Homo sapiens B3KQ18 (Alpha-1,3-mannosyl-glycoprotein 2-beta-N-acetylglucosaminyltransferase)

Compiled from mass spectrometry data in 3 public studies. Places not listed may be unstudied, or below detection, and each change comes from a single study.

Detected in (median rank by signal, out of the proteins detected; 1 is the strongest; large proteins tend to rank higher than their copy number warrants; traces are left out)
• TIG-3 cells — rank 2200 of 6700 (1 study)
• breast — rank 4100 of 7300 (1 study)
• HepG2 cells — rank 4400 of 7800 (1 study)
• HaCaT cells — rank 4700 of 8400 (1 study)
• MCF7 cells — rank 4800 of 8300 (1 study)

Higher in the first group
• surgically resected breast tissue from patients with triple-negative breast cancer | triple-negative breast tumor vs matched adjacent non-tumor tissue | 1.6× (n=9)